**Gly-Pro-Glu**

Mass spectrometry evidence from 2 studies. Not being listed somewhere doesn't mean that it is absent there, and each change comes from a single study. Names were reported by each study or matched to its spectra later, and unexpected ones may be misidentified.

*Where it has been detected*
- jejunum lumen (Homo sapiens); 1 study
- infected red blood cells (Plasmodium falciparum with Homo sapiens); 1 study

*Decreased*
- indolmycin vs untreated, 68 h after drug administration (second cycle, 24 hpi), in P. falciparum 3D7-infected human erythrocyte cultures: 2.2× (n=3)
- indolmycin vs untreated, 78 h after drug administration (second cycle, 34 hpi), in P. falciparum 3D7-infected human erythrocyte cultures: 4.3× (n=3)
- indolmycin vs untreated, 88 h after drug administration (second cycle, 44 hpi), in P. falciparum 3D7-infected human erythrocyte cultures: 4.9× (n=3)